== Vitis vinifera VITISV_003948 (NAD-dependent epimerase/dehydratase domain-containing protein) [A5AL13] ==

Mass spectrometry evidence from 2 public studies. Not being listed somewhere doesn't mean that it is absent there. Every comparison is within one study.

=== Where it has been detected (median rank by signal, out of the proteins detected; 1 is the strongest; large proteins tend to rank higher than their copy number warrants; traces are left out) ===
- young leaf [#730 of 2400 (1 study)]
- young leaf (Vitis vinifera with Grapevine red blotch virus) [#760 of 2400 (1 study)]
- berry skin (Vitis vinifera with Vitis berlandieri with Vitis riparia) [#540 of 1000 (1 study)]
- berry skin [#610 of 940 (1 study)]
- leaf petiole (Vitis vinifera with Grapevine red blotch virus) [#1400 of 4000 (1 study)]
- leaf (Vitis vinifera with Grapevine red blotch virus) [#1300 of 3000 (1 study)]
- leaf [#1300 of 2900 (1 study)]
- leaf petiole [#1600 of 3900 (1 study)]